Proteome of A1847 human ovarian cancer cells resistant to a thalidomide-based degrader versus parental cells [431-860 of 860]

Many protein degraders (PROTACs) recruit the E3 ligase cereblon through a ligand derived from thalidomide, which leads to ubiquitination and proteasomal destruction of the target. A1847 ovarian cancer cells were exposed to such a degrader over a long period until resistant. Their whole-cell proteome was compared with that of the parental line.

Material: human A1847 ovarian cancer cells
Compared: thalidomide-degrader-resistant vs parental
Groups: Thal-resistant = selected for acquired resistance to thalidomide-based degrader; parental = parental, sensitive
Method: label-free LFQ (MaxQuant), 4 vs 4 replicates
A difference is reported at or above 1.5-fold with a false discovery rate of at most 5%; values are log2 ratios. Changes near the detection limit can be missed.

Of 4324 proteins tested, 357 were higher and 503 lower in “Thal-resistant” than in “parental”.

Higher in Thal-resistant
BAZ2A (Bromodomain adjacent to zinc finger domain protein 2A): +0.8; PBK (Lymphokine-activated killer T-cell-originated protein kinase): +0.8; CCDC86 (Coiled-coil domain-containing protein 86): +0.8; KPNA2 (Importin subunit alpha-1): +0.8; SERPINB1 (Leukocyte elastase inhibitor): +0.8; TBK1 (Serine/threonine-protein kinase TBK1): +0.8; GFPT1 (Glutamine--fructose-6-phosphate aminotransferase [isomerizing] 1): +0.8; STX12 (Syntaxin-12): +0.8; UBQLN4 (Ubiquilin-4): +0.8; FLNC (Filamin-C): +0.8; DUT (Deoxyuridine 5'-triphosphate nucleotidohydrolase, mitochondrial): +0.8; PTDSS2 (Phosphatidylserine synthase 2): +0.8; CSPP1 (Centrosome and spindle pole-associated protein 1): +0.7; MRPS18B (Small ribosomal subunit protein mS40): +0.7; MCM5 (DNA replication licensing factor MCM5): +0.7; NFATC2IP (NFATC2-interacting protein): +0.7; RRP1 (Ribosomal RNA processing protein 1 homolog A): +0.7.
TRAF2 (TNF receptor-associated factor 2): +0.7; ASPH (Aspartyl/asparaginyl beta-hydroxylase): +0.7; CSPG4 (Chondroitin sulfate proteoglycan 4): +0.7; ME2 (NAD-dependent malic enzyme, mitochondrial): +0.7; NDUFS5 (NADH dehydrogenase [ubiquinone] iron-sulfur protein 5): +0.7; ITPA (Inosine triphosphate pyrophosphatase): +0.7; FOCAD (Focadhesin): +0.7; WDR62 (WD repeat-containing protein 62): +0.7; QRSL1 (Glutamyl-tRNA(Gln) amidotransferase subunit A, mitochondrial): +0.7; UBXN4 (UBX domain-containing protein 4): +0.7; COA3 (Cytochrome c oxidase assembly factor 3 homolog, mitochondrial): +0.7; PLK1 (Serine/threonine-protein kinase PLK1): +0.7; LRRFIP1 (Leucine-rich repeat flightless-interacting protein 1): +0.7; RRP9 (U3 small nucleolar RNA-interacting protein 2): +0.7; MRPL16 (Large ribosomal subunit protein uL16m): +0.7; MCAM (Cell surface glycoprotein MUC18): +0.7; PCLAF (PCNA-associated factor): +0.7.
GGH (Gamma-glutamyl hydrolase): +0.7; UBE2S (Ubiquitin-conjugating enzyme E2 S): +0.7; DECR1 (2,4-dienoyl-CoA reductase [(3E)-enoyl-CoA-producing], mitochondrial): +0.7; TIMM22 (Mitochondrial import inner membrane translocase subunit Tim22): +0.7; YES1 (Tyrosine-protein kinase Yes): +0.7; CDYL (Chromodomain Y-like protein): +0.7; GADD45GIP1 (Large ribosomal subunit protein mL64): +0.7; H1-2 (Histone H1.2): +0.7; PHIP (PH-interacting protein): +0.7; CDCA3 (Cell division cycle-associated protein 3): +0.7; GMPPB (Mannose-1-phosphate guanylyltransferase catalytic subunit beta): +0.7; PARP2 (Poly [ADP-ribose] polymerase 2): +0.7; GTSE1 (G2 and S phase-expressed protein 1): +0.7; GCLC (Glutamate--cysteine ligase catalytic subunit): +0.7; HMGCL (Hydroxymethylglutaryl-CoA lyase, mitochondrial): +0.7; PTMA (Prothymosin alpha): +0.7; PKMYT1 (Membrane-associated tyrosine- and threonine-specific cdc2-inhibitory kinase): +0.7.
TOMM22 (Mitochondrial import receptor subunit TOM22 homolog): +0.7; EML4 (Echinoderm microtubule-associated protein-like 4): +0.7; NDUFAF3 (NADH dehydrogenase [ubiquinone] 1 alpha subcomplex assembly factor 3): +0.7; CHCHD4 (Mitochondrial intermembrane space import and assembly protein 40): +0.7; COX17 (Cytochrome c oxidase copper chaperone): +0.7; SUMF2 (Inactive C-alpha-formylglycine-generating enzyme 2): +0.7; HOOK3 (Protein Hook homolog 3): +0.7; KIF23 (Kinesin-like protein KIF23): +0.7; MRPL27 (Large ribosomal subunit protein bL27m): +0.7; ZC3H18 (Zinc finger CCCH domain-containing protein 18): +0.7; ACSL4 (Long-chain-fatty-acid--CoA ligase 4): +0.7; MCM6 (DNA replication licensing factor MCM6): +0.7; CKAP2 (Cytoskeleton-associated protein 2): +0.7; TRIM27 (Zinc finger protein RFP): +0.7; PRRC2A (Protein PRRC2A): +0.7; DLAT (Dihydrolipoyllysine-residue acetyltransferase component of pyruvate dehydrogenase complex, mitochondrial): +0.7; NDUFA2 (NADH dehydrogenase [ubiquinone] 1 alpha subcomplex subunit 2): +0.7.
ATP6V1B2 (V-type proton ATPase subunit B, brain isoform): +0.7; UQCR10 (Cytochrome b-c1 complex subunit 9): +0.7; NDUFB4 (NADH dehydrogenase [ubiquinone] 1 beta subcomplex subunit 4): +0.7; NT5DC1 (5'-nucleotidase domain-containing protein 1): +0.7; CNBP (CCHC-type zinc finger nucleic acid binding protein): +0.7; TOMM6 (Mitochondrial import receptor subunit TOM6 homolog): +0.7; RAB4A (Ras-related protein Rab-4A): +0.7; IDH3B (Isocitrate dehydrogenase [NAD] subunit beta, mitochondrial): +0.7; PCM1 (Pericentriolar material 1 protein): +0.7; GNPNAT1 (Glucosamine 6-phosphate N-acetyltransferase): +0.7; TMEM65 (Transmembrane protein 65): +0.7; ABCF1 (ATP-binding cassette sub-family F member 1): +0.7; ERCC2 (General transcription and DNA repair factor IIH helicase subunit XPD): +0.7; QTRT1 (Queuine tRNA-ribosyltransferase catalytic subunit 1): +0.7; UTP3 (Something about silencing protein 10): +0.7; SMPD4 (Sphingomyelin phosphodiesterase 4): +0.7; ADRM1 (Proteasomal ubiquitin receptor ADRM1): +0.7.
KIF22 (Kinesin-like protein KIF22): +0.7; FOXRED1 (FAD-dependent oxidoreductase domain-containing protein 1): +0.7; GSR (Glutathione reductase, mitochondrial): +0.7; IPO4 (Importin-4): +0.7; SLC7A5 (Large neutral amino acids transporter small subunit 1): +0.7; CHCHD1 (Small ribosomal subunit protein mS37): +0.7; PRPF39 (Pre-mRNA-processing factor 39): +0.7; TPX2 (Targeting protein for Xklp2): +0.6; SIRT5 (NAD-dependent protein deacylase sirtuin-5, mitochondrial): +0.6; STAU2 (Double-stranded RNA-binding protein Staufen homolog 2): +0.6; RFX1 (MHC class II regulatory factor RFX1): +0.6; UBE2K (Ubiquitin-conjugating enzyme E2 K): +0.6; WDR46 (WD repeat-containing protein 46): +0.6; STAMBP (STAM-binding protein): +0.6; DDX19A (ATP-dependent RNA helicase DDX19A): +0.6; PRDX4 (Peroxiredoxin-4): +0.6; FNBP1 (Formin-binding protein 1): +0.6.
HMGN1 (Non-histone chromosomal protein HMG-14): +0.6; ALDH18A1 (Delta-1-pyrroline-5-carboxylate synthase): +0.6; MRPL37 (Large ribosomal subunit protein mL37): +0.6; CCDC134 (Coiled-coil domain-containing protein 134): +0.6; USP34 (Ubiquitin carboxyl-terminal hydrolase 34): +0.6; MRPS11 (Small ribosomal subunit protein uS11m): +0.6; PHF3 (PHD finger protein 3): +0.6; CLPP (ATP-dependent Clp protease proteolytic subunit, mitochondrial): +0.6; PSMD14 (26S proteasome non-ATPase regulatory subunit 14): +0.6; NOL6 (Nucleolar protein 6): +0.6; NEDD4 (E3 ubiquitin-protein ligase NEDD4): +0.6; MTCH2 (Mitochondrial carrier homolog 2): +0.6; GINS4 (DNA replication complex GINS protein SLD5): +0.6; LYN (Tyrosine-protein kinase Lyn): +0.6; ATP6V1G1/ATP6V1G2 (V-type proton ATPase subunit G 1): +0.6; ARHGEF10 (Rho guanine nucleotide exchange factor 10): +0.6; FTSJ3 (pre-rRNA 2'-O-ribose RNA methyltransferase FTSJ3): +0.6.
YRDC (Threonylcarbamoyl-AMP synthase): +0.6; KDM1A (Lysine-specific histone demethylase 1A): +0.6; UBE4A (Ubiquitin conjugation factor E4 A): +0.6; CCZ1/CCZ1B (Vacuolar fusion protein CCZ1 homolog): +0.6; GUF1 (Translation factor GUF1, mitochondrial): +0.6; SRPK1 (SRSF protein kinase 1): +0.6; COQ9 (Ubiquinone biosynthesis protein COQ9, mitochondrial): +0.6; KRI1 (Protein KRI1 homolog): +0.6; CNOT4 (CCR4-NOT transcription complex subunit 4): +0.6; ZRANB2 (Zinc finger Ran-binding domain-containing protein 2): +0.6; UCHL5 (Ubiquitin carboxyl-terminal hydrolase isozyme L5): +0.6; STRN (Striatin): +0.6; GLS (Glutaminase kidney isoform, mitochondrial): +0.6; TTC27 (Tetratricopeptide repeat protein 27): +0.6; CSTF2 (Cleavage stimulation factor subunit 2): +0.6; ZC3HAV1 (Zinc finger CCCH-type antiviral protein 1): +0.6; BTF3L4 (Transcription factor BTF3 homolog 4): +0.6.
NUP153 (Nuclear pore complex protein Nup153): +0.6; LBR (Delta(14)-sterol reductase LBR): +0.6; PRKAR1B (cAMP-dependent protein kinase type I-beta regulatory subunit): +0.6; ORMDL1/ORMDL2 (ORM1-like protein 1): +0.6.

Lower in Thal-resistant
HADH (Hydroxyacyl-coenzyme A dehydrogenase, mitochondrial): -1.0; SLC25A24 (Mitochondrial adenyl nucleotide antiporter SLC25A24): -1.0; TUBB3 (Tubulin beta-3 chain): -1.0; ARPC3 (Actin-related protein 2/3 complex subunit 3): -1.0; TFPI2 (Tissue factor pathway inhibitor 2): -1.0; MMTAG2 (Multiple myeloma tumor-associated protein 2): -1.0; MRPS28 (Small ribosomal subunit protein bS1m): -1.0; EEF1B2 (Elongation factor 1-beta): -1.0.
ABHD12 (Lysophosphatidylserine lipase ABHD12): -1.0; SERPINH1 (Serpin H1): -1.0; GNAO1 (Guanine nucleotide-binding protein G(o) subunit alpha): -1.0; ADK (Adenosine kinase): -1.0; MYO18A (Unconventional myosin-XVIIIa): -1.0; TFAM (Transcription factor A, mitochondrial): -1.0; MDH1 (Malate dehydrogenase, cytoplasmic): -1.0; CCDC158 (Coiled-coil domain-containing protein 158): -1.0.
G6PD (Glucose-6-phosphate 1-dehydrogenase): -1.0; XPNPEP1 (Xaa-Pro aminopeptidase 1): -1.0; HPCAL1/HPCA (Hippocalcin-like protein 1): -1.0; CAND1 (Cullin-associated NEDD8-dissociated protein 1): -1.0; RPS12 (Small ribosomal subunit protein eS12): -1.0; ADAM17 (Disintegrin and metalloproteinase domain-containing protein 17): -1.0; ANXA7 (Annexin A7): -1.0; FHL1 (Four and a half LIM domains protein 1): -1.0.
OXCT1 (Succinyl-CoA:3-ketoacid coenzyme A transferase 1, mitochondrial): -1.0; SNTB2 (Beta-2-syntrophin): -1.0; HSD17B12 (Very-long-chain 3-oxoacyl-CoA reductase): -1.0; GLMN (Glomulin): -1.0; TAGLN2 (Transgelin-2): -1.0; PLEKHA2 (Pleckstrin homology domain-containing family A member 2): -1.0; SNX18 (Sorting nexin-18): -1.0; UGCG (Ceramide glucosyltransferase): -1.0.
NIP7 (60S ribosome subunit biogenesis protein NIP7 homolog): -1.0; PLS3 (Plastin-3): -1.0; SAR1A (Small COPII coat GTPase SAR1A): -0.9; APOO (MICOS complex subunit MIC26): -0.9; RASA3 (Ras GTPase-activating protein 3): -0.9; ATP6AP1 (V-type proton ATPase subunit S1): -0.9; RELB (Transcription factor RelB): -0.9; NT5C2 (Cytosolic purine 5'-nucleotidase): -0.9.
HNRNPH3 (Heterogeneous nuclear ribonucleoprotein H3): -0.9; TBRG4 (FAST kinase domain-containing protein 4): -0.9; HTATIP2 (Protein HTATIP2): -0.9; GDA (Guanine deaminase): -0.9; CDC42SE2 (CDC42 small effector protein 2): -0.9; NELFCD (Negative elongation factor C/D): -0.9; CDC42EP3 (Cdc42 effector protein 3): -0.9; ANXA4 (Annexin A4): -0.9.
ANP32B (Acidic leucine-rich nuclear phosphoprotein 32 family member B): -0.9; PDCD6 (Programmed cell death protein 6): -0.9; MATN2 (Matrilin-2): -0.9; ATIC (Bifunctional purine biosynthesis protein ATIC): -0.9; CLIC4 (Chloride intracellular channel protein 4): -0.9; ARPC5 (Actin-related protein 2/3 complex subunit 5): -0.9; DIMT1 (Dimethyladenosine transferase): -0.9; LGALS1 (Galectin-1): -0.9.
ANXA11 (Annexin A11): -0.9; TAX1BP3 (Tax1-binding protein 3): -0.9; NIBAN1 (Protein Niban 1): -0.9; CROCC (Rootletin): -0.9; CPSF7 (Cleavage and polyadenylation specificity factor subunit 7): -0.9; EGFR (Epidermal growth factor receptor): -0.9; NTHL1 (Endonuclease III-like protein 1): -0.9; FLNB (Filamin-B): -0.9.
PSMA2 (Proteasome subunit alpha type-2): -0.9; OPTN (Optineurin): -0.9; BLVRB (Flavin reductase (NADPH)): -0.9; NME2/NME2P1 (Nucleoside diphosphate kinase B): -0.9; FAM50A (Protein FAM50A): -0.9; NUDT16L1 (Tudor-interacting repair regulator protein): -0.9; LYPLA2 (Acyl-protein thioesterase 2): -0.9; VPS26A (Vacuolar protein sorting-associated protein 26A): -0.9.
MTMR12 (Myotubularin-related protein 12): -0.9; FLOT2 (Flotillin-2): -0.9; U2AF1 (Splicing factor U2AF 35 kDa subunit): -0.9; RPS28 (Small ribosomal subunit protein eS28): -0.9; RAD50 (DNA repair protein RAD50): -0.8; PTS (6-pyruvoyl tetrahydrobiopterin synthase): -0.8; NR2F2/NR2F1 (COUP transcription factor 2): -0.8; GUK1 (Guanylate kinase): -0.8.
PPP2R3A (Serine/threonine-protein phosphatase 2A regulatory subunit B'' subunit alpha): -0.8; RTF2 (Replication termination factor 2): -0.8; MOCS2 (Molybdopterin synthase catalytic subunit): -0.8; SLC4A1AP (Kanadaptin): -0.8; MYADM (Myeloid-associated differentiation marker): -0.8; SOAT1 (Sterol O-acyltransferase 1): -0.8; PSMG1 (Proteasome assembly chaperone 1): -0.8; SAMD9 (Sterile alpha motif domain-containing protein 9): -0.8.
TNS3 (Tensin-3): -0.8; MCU (Calcium uniporter protein, mitochondrial): -0.8; CDK11A/CDK11B (Cyclin-dependent kinase 11A): -0.8; TXNDC17 (Thioredoxin domain-containing protein 17): -0.8; CAB39 (Calcium-binding protein 39): -0.8; UGP2 (UTP--glucose-1-phosphate uridylyltransferase): -0.8; ZNG1A/ZNG1B/ZNG1E/… (Zinc-regulated GTPase metalloprotein activator 1A): -0.8; RPS15A (Small ribosomal subunit protein uS8): -0.8.
WDR41 (WD repeat-containing protein 41): -0.8; PPFIA1 (Liprin-alpha-1): -0.8; CUX1 (Protein CASP): -0.8; SEPTIN8 (Septin-8): -0.8; ENG (Endoglin): -0.8; DDT/DDTL (D-dopachrome decarboxylase): -0.8; STK38 (Serine/threonine-protein kinase 38): -0.8; HSD17B11 (Estradiol 17-beta-dehydrogenase 11): -0.8.
CDA (Cytidine deaminase): -0.8; ARPC1A (Actin-related protein 2/3 complex subunit 1A): -0.8; TRIM32 (E3 ubiquitin-protein ligase TRIM32): -0.8; SPDL1 (Protein Spindly): -0.8; CAT (Catalase): -0.8; MTRR (Methionine synthase reductase): -0.8; TBCB (Tubulin-folding cofactor B): -0.8; MACROH2A1 (Core histone macro-H2A.1): -0.8.
MYOF (Myoferlin): -0.8; LRRC20 (Leucine-rich repeat-containing protein 20): -0.8; CDK1 (Cyclin-dependent kinase 1): -0.8; PIGQ (Phosphatidylinositol N-acetylglucosaminyltransferase subunit Q): -0.8; HAUS8 (HAUS augmin-like complex subunit 8): -0.8; TIMM17A (Mitochondrial import inner membrane translocase subunit Tim17-A): -0.8; XRCC6 (X-ray repair cross-complementing protein 6): -0.8; ANKRD13A (Ankyrin repeat domain-containing protein 13A): -0.8.
BMP2K (BMP-2-inducible protein kinase): -0.8; PTPRF (Receptor-type tyrosine-protein phosphatase F): -0.8; BIRC2/BIRC3 (Baculoviral IAP repeat-containing protein 2): -0.8; ABRACL (Costars family protein ABRACL): -0.8; CNN3 (Calponin-3): -0.8; NOC3L (Nucleolar complex protein 3 homolog): -0.8; MGMT (Methylated-DNA--protein-cysteine methyltransferase): -0.8; QSOX1 (Sulfhydryl oxidase 1): -0.8.
ARAP1 (Arf-GAP with Rho-GAP domain, ANK repeat and PH domain-containing protein 1): -0.8; GPX8 (Probable glutathione peroxidase 8): -0.8; PSMG2 (Proteasome assembly chaperone 2): -0.8; COG7 (Conserved oligomeric Golgi complex subunit 7): -0.8; TPM4 (Tropomyosin alpha-4 chain): -0.8; TUBG1/TUBG2 (Tubulin gamma-1 chain): -0.8; HAUS6 (HAUS augmin-like complex subunit 6): -0.8; PRPSAP2 (Phosphoribosyl pyrophosphate synthase-associated protein 2): -0.8.
PLEKHG4 (Puratrophin-1): -0.8; PPM1F (Protein phosphatase 1F): -0.8; SRR (Serine racemase): -0.8; GNS (N-acetylglucosamine-6-sulfatase): -0.8; PRPF6 (Pre-mRNA-processing factor 6): -0.8; ANXA5 (Annexin A5): -0.8; TUBB6 (Tubulin beta-6 chain): -0.8; RAB3B (Ras-related protein Rab-3B): -0.8.
VPS35 (Vacuolar protein sorting-associated protein 35): -0.8; SUOX (Sulfite oxidase, mitochondrial): -0.8; ADD3 (Gamma-adducin): -0.8; CASP2 (Caspase-2): -0.8; RPS10/RPS10P5 (Small ribosomal subunit protein eS10): -0.8; TAGLN (Transgelin): -0.8; TYMP (Thymidine phosphorylase): -0.8; CDC42 (Cell division control protein 42 homolog): -0.8.
AKR1B1 (Aldo-keto reductase family 1 member B1): -0.8; IFI35 (Interferon-induced 35 kDa protein): -0.8; PSMB6 (Proteasome subunit beta type-6): -0.7; NDUFA13 (NADH dehydrogenase [ubiquinone] 1 alpha subcomplex subunit 13): -0.7; TRIOBP (TRIO and F-actin-binding protein): -0.7; NUDT15 (Nucleotide triphosphate diphosphatase NUDT15): -0.7; RCN2 (Reticulocalbin-2): -0.7; ACTR3 (Actin-related protein 3): -0.7.
HSD17B4 (Peroxisomal multifunctional enzyme type 2): -0.7; EHD2 (EH domain-containing protein 2): -0.7; PLEC (Plectin): -0.7; RBM6 (RNA-binding protein 6): -0.7; CPNE2 (Copine-2): -0.7; RPP14 (Ribonuclease P protein subunit p14): -0.7; PTPN1 (Tyrosine-protein phosphatase non-receptor type 1): -0.7; SLC25A11 (Mitochondrial 2-oxoglutarate/malate carrier protein): -0.7.
FAM241B (Protein FAM241B): -0.7; USP8 (Ubiquitin carboxyl-terminal hydrolase 8): -0.7; CHID1 (Chitinase domain-containing protein 1): -0.7; DDX50 (ATP-dependent RNA helicase DDX50): -0.7; CPT2 (Carnitine O-palmitoyltransferase 2, mitochondrial): -0.7; TPM2 (Tropomyosin beta chain): -0.7; PAIP1 (Polyadenylate-binding protein-interacting protein 1): -0.7; UBL7 (Ubiquitin-like protein 7): -0.7.
PABPC4 (Polyadenylate-binding protein 4): -0.7; MGLL (Monoglyceride lipase): -0.7; YWHAB (14-3-3 protein beta/alpha): -0.7; SLC44A2 (Choline transporter-like protein 2): -0.7; CERS2 (Ceramide synthase 2): -0.7; CYB5A (Cytochrome b5): -0.7; PDPR (Pyruvate dehydrogenase phosphatase regulatory subunit, mitochondrial): -0.7; RPS13 (Small ribosomal subunit protein uS15): -0.7.
TSN (Translin): -0.7; BDH1 (D-beta-hydroxybutyrate dehydrogenase, mitochondrial): -0.7; ETHE1 (Persulfide dioxygenase ETHE1, mitochondrial): -0.7; CALD1 (Caldesmon): -0.7; EFNB1 (Ephrin-B1): -0.7; ADI1 (Acireductone dioxygenase): -0.7; VDAC2 (Non-selective voltage-gated ion channel VDAC2): -0.7; ASCC2 (Activating signal cointegrator 1 complex subunit 2): -0.7.
DPYSL3 (Dihydropyrimidinase-related protein 3): -0.7; MBOAT7 (Membrane-bound acylglycerophosphatidylinositol O-acyltransferase MBOAT7): -0.7; TXN2 (Thioredoxin, mitochondrial): -0.7; ARL1 (ADP-ribosylation factor-like protein 1): -0.7; BPNT2 (Golgi-resident adenosine 3',5'-bisphosphate 3'-phosphatase): -0.7; GSDME (Gasdermin-E): -0.7; DR1 (Protein Dr1): -0.7; CMSS1 (Protein CMSS1): -0.7.
NCK1 (SH2/SH3 adapter protein NCK1): -0.7; ECHS1 (Enoyl-CoA hydratase, mitochondrial): -0.7; EIF2AK2 (Interferon-induced, double-stranded RNA-activated protein kinase): -0.7; THAP12 (52 kDa repressor of the inhibitor of the protein kinase): -0.7; SPAG7 (Sperm-associated antigen 7): -0.7; LGALS3 (Galectin-3): -0.7; PSMA3 (Proteasome subunit alpha type-3): -0.7; VWA8 (von Willebrand factor A domain-containing protein 8): -0.7.
NMT1 (Glycylpeptide N-tetradecanoyltransferase 1): -0.7; INTS6 (Integrator complex subunit 6): -0.7; AGL (Glycogen debranching enzyme): -0.7; MRPS22 (Small ribosomal subunit protein mS22): -0.7; RAB3D (Ras-related protein Rab-3D): -0.7; ANPEP (Aminopeptidase N): -0.7; SWAP70 (Switch-associated protein 70): -0.7; TANGO6 (Transport and Golgi organization protein 6 homolog): -0.7.
CSRP1 (Cysteine and glycine-rich protein 1): -0.7; WARS2 (Tryptophan--tRNA ligase, mitochondrial): -0.7; NIF3L1 (NIF3-like protein 1): -0.7; ABR (Active breakpoint cluster region-related protein): -0.7; LAMC1 (Laminin subunit gamma-1): -0.7; PIK3R4 (Phosphoinositide 3-kinase regulatory subunit 4): -0.7; ANXA2/ANXA2P2 (Annexin A2): -0.7; ARPC5L (Actin-related protein 2/3 complex subunit 5-like protein): -0.7.
UFC1 (Ubiquitin-fold modifier-conjugating enzyme 1): -0.7; PTPN6 (Tyrosine-protein phosphatase non-receptor type 6): -0.7; PRDX2 (Peroxiredoxin-2): -0.7; KIF2A (Kinesin-like protein KIF2A): -0.7; PSME4 (Proteasome activator complex subunit 4): -0.7; SPTBN1 (Spectrin beta chain, non-erythrocytic 1): -0.7; FAM120A (Constitutive coactivator of PPAR-gamma-like protein 1): -0.7; CASP6 (Caspase-6): -0.7.
HNRNPAB (Heterogeneous nuclear ribonucleoprotein A/B): -0.7; SPTAN1 (Spectrin alpha chain, non-erythrocytic 1): -0.7; PRR14L (Protein PRR14L): -0.7; PSMA1 (Proteasome subunit alpha type-1): -0.7; CAPN1 (Calpain-1 catalytic subunit): -0.7; DHCR24 (Delta(24)-sterol reductase): -0.7; PHLDB2 (Pleckstrin homology-like domain family B member 2): -0.7; SHMT1 (Serine hydroxymethyltransferase, cytosolic): -0.7.
HARS1 (Histidine--tRNA ligase, cytoplasmic): -0.7; UBE3C (Ubiquitin-protein ligase E3C): -0.7; ARPC1B (Actin-related protein 2/3 complex subunit 1B): -0.6; UXS1 (UDP-glucuronic acid decarboxylase 1): -0.6; CDKN2A (Cyclin-dependent kinase inhibitor 2A): -0.6; CRYZ (Quinone oxidoreductase): -0.6; ITCH (E3 ubiquitin-protein ligase Itchy homolog): -0.6; MAT2B (Methionine adenosyltransferase 2 subunit beta): -0.6.
HINT2 (Adenosine 5'-monophosphoramidase HINT2): -0.6; RSF1 (Remodeling and spacing factor 1): -0.6; NRAS/HRAS/KRAS (GTPase NRas): -0.6; CAST (Calpastatin): -0.6; SARS1 (Serine--tRNA ligase, cytoplasmic): -0.6; POGLUT3 (Protein O-glucosyltransferase 3): -0.6; PSMA4 (Proteasome subunit alpha type-4): -0.6; FBXL18 (F-box/LRR-repeat protein 18): -0.6.
ANAPC5 (Anaphase-promoting complex subunit 5): -0.6; PYGB (Glycogen phosphorylase, brain form): -0.6; WDR26 (WD repeat-containing protein 26): -0.6; NRDC (Nardilysin): -0.6; WASHC5 (WASH complex subunit 5): -0.6; OGA (Protein O-GlcNAcase): -0.6; SEC24C (Protein transport protein Sec24C): -0.6; PSMB7 (Proteasome subunit beta type-7): -0.6.
SPECC1 (Cytospin-B): -0.6; NDUFA10 (NADH dehydrogenase [ubiquinone] 1 alpha subcomplex subunit 10, mitochondrial): -0.6; TAPBP (Tapasin): -0.6; BST2 (Bone marrow stromal antigen 2): -0.6; IFT27 (Intraflagellar transport protein 27 homolog): -0.6; ABI3 (ABI gene family member 3): -0.6; VPS33B (Vacuolar protein sorting-associated protein 33B): -0.6; HPRT1 (Hypoxanthine-guanine phosphoribosyltransferase): -0.6.
KIF3A (Kinesin-like protein KIF3A): -0.6; DCTD (Deoxycytidylate deaminase): -0.6; CAPNS1 (Calpain small subunit 1): -0.6; PHGDH (D-3-phosphoglycerate dehydrogenase): -0.6; CLTA (Clathrin light chain A): -0.6; RCOR1/RCOR3 (REST corepressor 1): -0.6; GANAB (Neutral alpha-glucosidase AB): -0.6; RPS7 (Small ribosomal subunit protein eS7): -0.6.
SDF4 (45 kDa calcium-binding protein): -0.6; FN1 (Fibronectin): -0.6; FLOT1 (Flotillin-1): -0.6; PGAM1 (Phosphoglycerate mutase 1): -0.6; APMAP (Adipocyte plasma membrane-associated protein): -0.6; SRPRA (Signal recognition particle receptor subunit alpha): -0.6; MYO1D (Unconventional myosin-Id): -0.6; ERBIN (Erbin): -0.6.
RBM3 (RNA-binding protein 3): -0.6; GLRX (Glutaredoxin-1): -0.6.